LP06294.5prime (LP17136p) in Drosophila melanogaster [Q9W3W9]

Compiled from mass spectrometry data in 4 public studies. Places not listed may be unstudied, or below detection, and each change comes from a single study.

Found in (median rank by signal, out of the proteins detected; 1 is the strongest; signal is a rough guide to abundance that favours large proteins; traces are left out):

prepupa [no. 3700 of 6900 (1 study)]

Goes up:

POLγ exonuclease-deficient mtDNA mutator vs tamas wild-type control [fat body of third instar Drosophila melanogaster larvae]: 2.9x (n=4)
salm knockdown vs wild type [indirect flight muscles of adult Drosophila melanogaster]: 1.5x (n=2)

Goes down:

P. entomophila infection (16 h) vs uninfected [dissected guts of adult female Drosophila melanogaster]: 2.8x (n=5)